Title: Cavia porcellus Thyroid hormone receptor interactor 12 (TRIP12)

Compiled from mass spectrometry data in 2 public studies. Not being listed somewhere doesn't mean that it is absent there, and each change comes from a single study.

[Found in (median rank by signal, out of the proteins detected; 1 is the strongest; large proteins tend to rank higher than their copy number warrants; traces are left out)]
• retina: rank 1400 of 6600 (1 study)
• choroid: rank 2400 of 6700 (1 study)
• sclera: rank 2600 of 6100 (1 study)

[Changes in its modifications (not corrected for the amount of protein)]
• S1016 phosphorylation (XP_023422794.1): aortic constriction plus isoproterenol heart failure vs sham control — left ventricle free wall of guinea pig hearts — 1.4× lower (n=4)
• S1016 phosphorylation (XP_023422794.1): SB p38 inhibitor treatment vs no inhibitor, both in aortic constriction plus isoproterenol heart failure — left ventricle free wall of guinea pig hearts — 1.5× higher (n=4)